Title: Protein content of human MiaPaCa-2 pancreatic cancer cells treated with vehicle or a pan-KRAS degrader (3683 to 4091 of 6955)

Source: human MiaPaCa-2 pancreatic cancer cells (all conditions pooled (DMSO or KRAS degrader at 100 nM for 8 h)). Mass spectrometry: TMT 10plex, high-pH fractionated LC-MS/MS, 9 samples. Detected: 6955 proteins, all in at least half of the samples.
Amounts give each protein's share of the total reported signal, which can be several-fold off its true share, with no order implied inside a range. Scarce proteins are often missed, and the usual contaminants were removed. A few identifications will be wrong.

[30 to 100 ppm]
Angiotensin-converting enzyme (ACE); Actin-related protein 3B (ACTR3B); Actin-related protein 5 (ACTR5); Disintegrin and metalloproteinase domain-containing protein 17 (ADAM17); Double-stranded RNA-specific editase 1 (ADARB1); Activity-dependent neuroprotector homeobox protein 2 (ADNP2); Protein argonaute-1 (AGO1); 1-acyl-sn-glycerol-3-phosphate acyltransferase gamma (AGPAT3); RAC-beta serine/threonine-protein kinase (AKT2).
Alpha-1,2-mannosyltransferase ALG9 (ALG9); AMMECR1-like protein (AMMECR1L); Anaphase-promoting complex subunit 2 (ANAPC2); Ankyrin repeat domain-containing protein 27 (ANKRD27); Ankyrin repeat and SAM domain-containing protein 1A (ANKS1A); DNA dC->dU-editing enzyme APOBEC-3G (APOBEC3G); Apolipoprotein L2 (APOL2); Arfaptin-2 (ARFIP2); Rho guanine nucleotide exchange factor 12 (ARHGEF12).
Rho guanine nucleotide exchange factor 26 (ARHGEF26); ADP-ribosylation factor-like protein 4C (ARL4C); Armadillo repeat-containing protein 1 (ARMC1); ASNSD1 upstream open reading frame protein (ASDURF); BAG family molecular chaperone regulator 4 (BAG4); BAR/IMD domain-containing adapter protein 2-like 1 (BAIAP2L1); Beclin-1 (BECN1); Biogenesis of lysosome-related organelles complex 1 subunit 1 (BLOC1S1); Bridge-like lipid transfer protein family member 3B (BLTP3B).
BLOC-1-related complex subunit 5 (BORCS5); Breast cancer type 1 susceptibility protein (BRCA1); Transcription factor BTF3 homolog 4 (BTF3L4); Protein Njmu-R1 (C17orf75); UPF0461 protein C5orf24 (C5orf24); Calcineurin-binding protein cabin-1 (CABIN1); Cell adhesion molecule 2 (CADM2); Caspase-4 (CASP4); Zinc finger protein castor homolog 1 (CASZ1).
E3 SUMO-protein ligase CBX4 (CBX4); Coiled-coil domain-containing protein 127 (CCDC127); Coiled-coil domain-containing protein 137 (CCDC137); Coiled-coil domain-containing protein 43 (CCDC43); Mitochondrial potassium channel (CCDC51); Coiled-coil domain-containing protein 97 (CCDC97); Monocyte differentiation antigen CD14 (CD14); CD59 glycoprotein (CD59); CD81 antigen (CD81).
Translation initiation factor eIF2 assembly protein (CDC123); M-phase inducer phosphatase 3 (CDC25C); Cyclin-dependent kinase 13 (CDK13); Cyclin-dependent kinase 16 (CDK16); CDK5 regulatory subunit-associated protein 2 (CDK5RAP2); Centromere-associated protein E (CENPE); Centrosomal protein of 131 kDa (CEP131); Centrosomal protein of 192 kDa (CEP192); Centrosomal protein of 290 kDa (CEP290).
Charged multivesicular body protein 1b (CHMP1B); Charged multivesicular body protein 5 (CHMP5); Cip1-interacting zinc finger protein (CIZ1); Chloride channel CLIC-like protein 1 (CLCC1); H(+)/Cl(-) exchange transporter 7 (CLCN7); Calmin (CLMN); Polyribonucleotide 5'-hydroxyl-kinase Clp1 (CLP1); Clusterin (CLU); Citramalyl-CoA lyase, mitochondrial (CLYBL).
C-Maf-inducing protein (CMIP); Metal transporter CNNM4 (CNNM4); CCR4-NOT transcription complex subunit 9 (CNOT9); Contactin-associated protein 1 (CNTNAP1); Cytochrome c oxidase assembly factor 7 (COA7); Conserved oligomeric Golgi complex subunit 3 (COG3); Conserved oligomeric Golgi complex subunit 8 (COG8); Collagen alpha-1(VI) chain (COL6A1); COMM domain-containing protein 9 (COMMD9).
COP9 signalosome complex subunit 7a (COPS7A); Atypical kinase COQ8B, mitochondrial (COQ8B); Cytochrome c oxidase subunit 7A2-like, mitochondrial (COX7A2L); Copine-2 (CPNE2); Cleavage and polyadenylation specificity factor subunit 4 (CPSF4); Cyclic AMP-responsive element-binding protein 1 (CREB1/CREM); Lambda-crystallin homolog (CRYL1); CTD small phosphatase-like protein 2 (CTDSPL2); Pro-cathepsin H (CTSH).
CUE domain-containing protein 2 (CUEDC2); CXXC-type zinc finger protein 1 (CXXC1); NADH-cytochrome b5 reductase 1 (CYB5R1); CXXC motif containing zinc binding protein (CZIB); Diacylglycerol lipase-beta (DAGLB); DDB1- and CUL4-associated factor 6 (DCAF6); mRNA-decapping enzyme 1B (DCP1B); DET1- and DDB1-associated protein 1 (DDA1); Microprocessor complex subunit DGCR8 (DGCR8).
Deoxyhypusine synthase (DHPS); Dehydrogenase/reductase SDR family member 11 (DHRS11); DmX-like protein 1 (DMXL1); DnaJ homolog subfamily C member 15 (DNAJC15); DnaJ homolog subfamily C member 21 (DNAJC21); 5-hydroxymethyl-dUMP N-hydrolase (DNPH1); 2-(3-amino-3-carboxypropyl)histidine synthase subunit 1 (DPH1); Protein Dr1 (DR1); RNA/RNP complex-1-interacting phosphatase (DUSP11).
Dymeclin (DYM); Evolutionarily conserved signaling intermediate in Toll pathway, mitochondrial (ECSIT); Eukaryotic elongation factor 2 kinase (EEF2K); EARP and GARP complex-interacting protein 1 (EIPR1); Very long chain fatty acid elongase 5 (ELOVL5); Elongator complex protein 6 (ELP6); ER membrane protein complex subunit 4 (EMC4); GTPase Era, mitochondrial (ERAL1); Endoplasmic reticulum aminopeptidase 2 (ERAP2).
DNA excision repair protein ERCC-6 (ERCC6); Persulfide dioxygenase ETHE1, mitochondrial (ETHE1); Fas apoptotic inhibitory molecule 1 (FAIM); Serine protease FAM111B (FAM111B); Constitutive coactivator of peroxisome proliferator-activated receptor gamma (FAM120B); Protein FAM83G (FAM83G); Protein FAM83H (FAM83H); FAST kinase domain-containing protein 1, mitochondrial (FASTKD1); Ubiquitin-like FUBI-ribosomal protein eS30 fusion protein (FAU).
F-box only protein 4 (FBXO4); Four and a half LIM domains protein 1 (FHL1); Folliculin (FLCN); Fibronectin type III domain-containing protein 3B (FNDC3B); Fucose-1-phosphate guanylyltransferase (FPGT); Protein FRA10AC1 (FRA10AC1); Polypeptide N-acetylgalactosaminyltransferase 1 (GALNT1); Guanidinoacetate N-methyltransferase (GAMT); Geranylgeranyl pyrophosphate synthase (GGPS1).
GRB10-interacting GYF protein 1 (GIGYF1); DNA replication complex GINS protein PSF1 (GINS1); Glomulin (GLMN); Ganglioside GM2 activator (GM2A); Glucosamine-6-phosphate deaminase 2 (GNPDA2); Golgi phosphoprotein 3 (GOLPH3); Glycerol-3-phosphate acyltransferase 4 (GPAT4); Golgi pH regulator A (GPR89A/GPR89B); Beta-adrenergic receptor kinase 1 (GRK2).
Gasdermin-E (GSDME); Glycogen synthase kinase-3 alpha (GSK3A); General transcription factor IIH subunit 4 (GTF2H4); Intracellular hyaluronan-binding protein 4 (HABP4); HAUS augmin-like complex subunit 3 (HAUS3); HAUS augmin-like complex subunit 5 (HAUS5); 5'-deoxynucleotidase HDDC2 (HDDC2); Protein HIRA (HIRA); Biotin--protein ligase (HLCS).
High mobility group nucleosome-binding domain-containing protein 4 (HMGN4); Histamine N-methyltransferase (HNMT); Inactive hydroxysteroid dehydrogenase-like protein 1 (HSDL1); Heat shock 70 kDa protein 6 (HSPA6); Intraflagellar transport protein 22 homolog (IFT22); Intraflagellar transport protein 56 (IFT56); Intraflagellar transport protein 74 homolog (IFT74); Protein IMPACT (IMPACT); Inositol polyphosphate-4-phosphatase type I A (INPP4A).
Integrator complex subunit 5 (INTS5); Ubiquitin-like protein ISG15 (ISG15); Transcription factor JunD (JUND); KAT8 regulatory NSL complex subunit 3 (KANSL3); 3-ketodihydrosphingosine reductase (KDSR); Dyslexia-associated protein KIAA0319-like protein (KIAA0319L); Putative monooxygenase p33MONOX (KIAA1191); Uncharacterized protein KIAA2013 (KIAA2013); Kinesin-like protein KIF13B (KIF13B).
Kelch-like protein 11 (KLHL11); Kallikrein-6 (KLK6); Histone-lysine N-methyltransferase 2C (KMT2C); Lysine-rich nucleolar protein 1 (KNOP1); Importin subunit alpha-3 (KPNA4); GTPase KRas (KRAS); LINE-1 retrotransposable element ORF1 protein (L1RE1); Laminin subunit gamma-1 (LAMC1); Lysosome-associated membrane glycoprotein 1 (LAMP1).
Ragulator complex protein LAMTOR5 (LAMTOR5); Serine/threonine-protein kinase LATS1 (LATS1); LIM domain-containing protein 1 (LIMD1); Lipase maturation factor 2 (LMF2); Lon protease homolog 2, peroxisomal (LONP2); Lysophospholipid acyltransferase 5 (LPCAT3); Lysophospholipid acyltransferase LPCAT4 (LPCAT4); Ligand-dependent nuclear receptor-interacting factor 1 (LRIF1); Prolow-density lipoprotein receptor-related protein 1 (LRP1).
U6 snRNA-associated Sm-like protein LSm1 (LSM1); Protein LSM12 (LSM12); Dual specificity mitogen-activated protein kinase kinase 7 (MAP2K7); Mitogen-activated protein kinase kinase kinase 2 (MAP3K2); Target of rapamycin complex 2 subunit MAPKAP1 (MAPKAP1); Serine/threonine-protein kinase MARK2 (MARK2); Malonyl-CoA-acyl carrier protein transacylase, mitochondrial (MCAT); Calcium uniporter protein, mitochondrial (MCU); Mediator of RNA polymerase II transcription subunit 16 (MED16).
Mediator of RNA polymerase II transcription subunit 27 (MED27); RNA N(6)-adenosine-methyltransferase METTL16 (METTL16); tRNA N(3)-cytidine methyltransferase METTL2A (METTL2A/METTL2B); Mitofusin-1 (MFN1); Alpha-1,6-mannosyl-glycoprotein 2-beta-N-acetylglucosaminyltransferase (MGAT2); Microsomal glutathione S-transferase 1 (MGST1); Mis18-binding protein 1 (MIS18BP1); MOB-like protein phocein (MOB4); Adenylyltransferase and sulfurtransferase MOCS3 (MOCS3).
Large ribosomal subunit protein uL2m (MRPL2); Large ribosomal subunit protein bL20m (MRPL20); Large ribosomal subunit protein bL21m (MRPL21); Large ribosomal subunit protein mL66 (MRPS18A); Magnesium transporter MRS2 homolog, mitochondrial (MRS2); ATP synthase F(0) complex subunit 8 (MT-ATP8); Methylenetetrahydrofolate reductase (NADPH) (MTHFR); 5-taurinomethyluridine-[tRNA] synthase subunit MTO1, mitochondrial (MTO1); Metaxin-3 (MTX3).
c-Myc-binding protein (MYCBP); Myeloid differentiation primary response protein MyD88 (MYD88); Myosin light chain 1/3, skeletal muscle isoform (MYL1/MYL3); Unconventional myosin-X (MYO10); Unconventional myosin-XIX (MYO19); Alpha-N-acetylglucosaminidase (NAGLU); Nuclear receptor corepressor 2 (NCOR2); Neuronal calcium sensor 1 (NCS1); NADH dehydrogenase [ubiquinone] 1 alpha subcomplex subunit 2 (NDUFA2).
NADH dehydrogenase [ubiquinone] 1 alpha subcomplex subunit 8 (NDUFA8); Acyl carrier protein, mitochondrial (NDUFAB1); Complex I intermediate-associated protein 30, mitochondrial (NDUFAF1); NADH dehydrogenase [ubiquinone] 1 alpha subcomplex assembly factor 4 (NDUFAF4); NFATC2-interacting protein (NFATC2IP); NFU1 iron-sulfur cluster scaffold homolog, mitochondrial (NFU1); NF-X1-type zinc finger protein NFXL1 (NFXL1); Nuclear transcription factor Y subunit alpha (NFYA); NHS-like protein 1 (NHSL1).
COUP transcription factor 1 (NR2F1); Protein FAN (NSMAF); Non-structural maintenance of chromosomes element 3 homolog (NSMCE3); Non-structural maintenance of chromosomes element 4 homolog A (NSMCE4A); 5-cytosine rRNA methyltransferase NSUN4 (NSUN4); Cytosolic Fe-S cluster assembly factor NUBP1 (NUBP1); U8 snoRNA-decapping enzyme (NUDT16); Nucleoporin NUP35 (NUP35); OCIA domain-containing protein 2 (OCIAD2).
tRNA N6-adenosine threonylcarbamoyltransferase (OSGEP); Oxidoreductase NAD-binding domain-containing protein 1 (OXNAD1); Proteasomal ATPase-associated factor 1 (PAAF1); Pantothenate kinase 2, mitochondrial (PANK2); Poly [ADP-ribose] polymerase 2 (PARP2); Probable proline--tRNA ligase, mitochondrial (PARS2); Protein PAXX (PAXX); Peroxisomal biogenesis factor 3 (PEX3); Phosphatase and actin regulator 4 (PHACTR4).
PHD finger protein 10 (PHF10); Histone lysine demethylase PHF8 (PHF8); Phosphatidylinositol 4-kinase beta (PI4KB); Piezo-type mechanosensitive ion channel component 1 (PIEZO1); Phosphatidylinositol 3-kinase regulatory subunit beta (PIK3R2); Plakophilin-4 (PKP4); 5'-3' exonuclease PLD3 (PLD3); Patatin-like phospholipase domain-containing protein 2 (PNPLA2); Protein O-glucosyltransferase 1 (POGLUT1).
DNA polymerase beta (POLB); DNA polymerase epsilon subunit 2 (POLE2); DNA-directed RNA polymerase II subunit RPB4 (POLR2D); Protection of telomeres protein 1 (POT1); Serine/threonine-protein phosphatase PP1-gamma catalytic subunit (PPP1CC); Protein phosphatase inhibitor 2 (PPP1R2); Serine/threonine-protein phosphatase 2A 56 kDa regulatory subunit alpha isoform (PPP2R5A); Palmitoyl-protein thioesterase 1 (PPT1); Inactive tyrosine-protein kinase PRAG1 (PRAG1).
Protein kinase C delta type (PRKCD); PRKR-interacting protein 1 (PRKRIP1); Pre-mRNA-splicing factor 38A (PRPF38A); Prostamide/prostaglandin F synthase (PRXL2B); Pentatricopeptide repeat-containing protein 1, mitochondrial (PTCD1); Prostaglandin reductase 2 (PTGR2); Receptor-type tyrosine-protein phosphatase alpha (PTPRA); Receptor-type tyrosine-protein phosphatase S (PTPRS); Putative peptidyl-tRNA hydrolase PTRHD1 (PTRHD1).
Poliovirus receptor (PVR); Uncharacterized protein FLJ45252 (Q6ZSR9); Ras-related protein Rab-43 (RAB43); Rab GTPase-binding effector protein 2 (RABEP2); Rab-like protein 3 (RABL3); RNA-binding protein 47 (RBM47); RNA-binding protein 6 (RBM6); RNA-binding protein 7 (RBM7); RNA-binding motif, single-stranded-interacting protein 1 (RBMS1).
Recombining binding protein suppressor of hairless (RBPJ); Proto-oncogene c-Rel (REL); Protein RER1 (RER1); Serine/threonine-protein kinase RIO2 (RIOK2); Serine/threonine-protein kinase RIO3 (RIOK3); Ribosomal oxygenase 1 (RIOX1); Rho family-interacting cell polarization regulator 1 (RIPOR1); Regulator of MON1-CCZ1 complex (RMC1); Regulator of microtubule dynamics protein 1 (RMDN1).
E3 ubiquitin-protein transferase RMND5A (RMND5A); RNA-binding protein with serine-rich domain 1 (RNPS1); Ribosome production factor 1 (RPF1); Putative ribosomal protein eL39-like 5 (RPL39P5/RPL39); Ribonuclease P protein subunit p38 (RPP38); Ribonucleoside-diphosphate reductase subunit M2 B (RRM2B); Serine/Arginine-related protein 53 (RSRC1); Reticulon-3 (RTN3); RUN and FYVE domain-containing protein 2 (RUFY2).
Runt-related transcription factor 1 (RUNX1); RWD domain-containing protein 4 (RWDD4); Retinoic acid receptor RXR-alpha (RXRA); Histone deacetylase complex subunit SAP130 (SAP130); Spindle assembly abnormal protein 6 homolog (SASS6); Scavenger receptor class B member 1 (SCARB1); Sex comb on midleg-like protein 2 (SCML2); Protein SCO1 homolog, mitochondrial (SCO1); Protein SCO2 homolog, mitochondrial (SCO2).
Signal peptidase complex catalytic subunit SEC11A (SEC11A); Protein transport protein Sec61 subunit beta (SEC61B); Sentrin-specific protease 3 (SENP3); Septin-5 (SEPTIN5); Histone-lysine N-methyltransferase SETDB1 (SETDB1); Splicing factor 3B subunit 5 (SF3B5); N-sulphoglucosamine sulphohydrolase (SGSH); SH3 domain-binding protein 4 (SH3BP4); Shootin-1 (SHTN1).
Paired amphipathic helix protein Sin3b (SIN3B); Spindle and kinetochore-associated protein 3 (SKA3); Solute carrier family 12 member 4 (SLC12A4); Mitochondrial thiamine pyrophosphate carrier (SLC25A19); Mitochondrial carnitine/acylcarnitine carrier protein (SLC25A20); Mitochondrial glutamate carrier 1 (SLC25A22); Zinc transporter ZIP10 (SLC39A10); Mothers against decapentaplegic homolog 2 (SMAD2); Stromal membrane-associated protein 2 (SMAP2).
Telomerase-binding protein EST1A (SMG6); U4/U6.U5 small nuclear ribonucleoprotein 27 kDa protein (SNRNP27); Small nuclear ribonucleoprotein F (SNRPF); Sorting nexin-13 (SNX13); Sorting nexin-17 (SNX17); Sorting nexin-7 (SNX7); Vinexin (SORBS3); Nuclear autoantigen Sp-100 (SP100); Sp110 nuclear body protein (SP110).
Signal peptidase complex subunit 3 (SPCS3); Kunitz-type protease inhibitor 2 (SPINT2); Protein sprouty homolog 4 (SPRY4); Protein SPT2 homolog (SPTY2D1); Sulfiredoxin-1 (SRXN1); Serine/threonine-protein kinase 11-interacting protein (STK11IP); Sulfite oxidase, mitochondrial (SUOX); Synaptojanin-2-binding protein (SYNJ2BP); Transcription initiation factor TFIID subunit 1 (TAF1).
Serine/threonine-protein kinase TAO2 (TAOK2); Deoxyribonuclease TATDN1 (TATDN1); Tax1-binding protein 3 (TAX1BP3); TBC1 domain family member 17 (TBC1D17); TBC1 domain family member 24 (TBC1D24); TBC1 domain family member 2B (TBC1D2B); TATA-box-binding protein (TBP/TBPL2); Tyrosyl-DNA phosphodiesterase 1 (TDP1); Testis-expressed protein 264 (TEX264).
Thrombospondin-3 (THBS3); Threonine synthase-like 1 (THNSL1); Mitochondrial import inner membrane translocase subunit Tim13 (TIMM13); Mitochondrial import inner membrane translocase subunit Tim9 (TIMM9); Metalloproteinase inhibitor 2 (TIMP2); Serine/threonine-protein kinase tousled-like 2 (TLK2); Translation machinery-associated protein 7 (TMA7); Transmembrane emp24 domain-containing protein 5 (TMED5); Voltage-gated monoatomic cation channel TMEM109 (TMEM109).
Transmembrane protein 70, mitochondrial (TMEM70); Transmembrane protein 87A (TMEM87A); TNFAIP3-interacting protein 1 (TNIP1); Target of Myb1 membrane trafficking protein (TOM1); EKC/KEOPS complex subunit TP53RK (TP53RK); Trafficking protein particle complex subunit 4 (TRAPPC4); Tripartite motif-containing protein 16 (TRIM16/TRIM16L); Tripartite motif-containing protein 5 (TRIM5); tRNA (adenine(58)-N(1))-methyltransferase, mitochondrial (TRMT61B).
tRNA selenocysteine 1-associated protein 1 (TRNAU1AP); Tuberin (TSC2); 18S rRNA aminocarboxypropyltransferase (TSR3); Tetratricopeptide repeat protein 13 (TTC13); Gamma-tubulin complex component 4 (TUBGCP4); Thioredoxin domain-containing protein 9 (TXNDC9); Thioredoxin-like protein 4B (TXNL4B); S-adenosyl-L-methionine-dependent tRNA 4-demethylwyosine synthase TYW1 (TYW1/TYW1B); Ubiquitin-conjugating enzyme E2 D2 (UBE2D2).
Ubiquitin-conjugating enzyme E2 G1 (UBE2G1); Ubiquitin-conjugating enzyme E2 G2 (UBE2G2); Ubiquitin-conjugating enzyme E2 R2 (UBE2R2); Ubiquitin-like protein 7 (UBL7); Ubiquilin-2 (UBQLN2); Putative E3 ubiquitin-protein ligase UBR7 (UBR7); Ubiquitin-conjugating enzyme E2 variant 3 (UEVLD); Protein unc-119 homolog B (UNC119B); Cytochrome b-c1 complex subunit 6, mitochondrial (UQCRH/UQCRHL).
Ubiquitin carboxyl-terminal hydrolase 22 (USP22); Ubiquitin carboxyl-terminal hydrolase 54 (USP54); Spermatogenesis-defective protein 39 homolog (VIPAS39); Intermembrane lipid transfer protein VPS13D (VPS13D); Vacuolar protein sorting-associated protein 18 homolog (VPS18); Vacuolar protein sorting-associated protein 28 homolog (VPS28); Vacuolar protein sorting-associated protein 33A (VPS33A); Vam6/Vps39-like protein (VPS39); Vacuolar protein sorting-associated protein 51 homolog (VPS51).
Vacuolar protein sorting-associated protein 52 homolog (VPS52); Vacuolar protein sorting-associated protein 8 homolog (VPS8); WW domain-containing adapter protein with coiled-coil (WAC); WAS protein family homolog 2 (WASH2P/WASH3P/WASHC1/…); WD repeat-containing protein 74 (WDR74); YTH domain-containing family protein 1 (YTHDF1); Zinc finger and BTB domain-containing protein 7A (ZBTB7A); Zinc finger CCCH domain-containing protein 8 (ZC3H8); Zinc finger MIZ domain-containing protein 2 (ZMIZ2).
Zinc finger protein 24 (ZNF24); E3 SUMO-protein ligase ZNF451 (ZNF451); NFX1-type zinc finger-containing protein 1 (ZNFX1); Protein ZNRD2 (ZNRD2).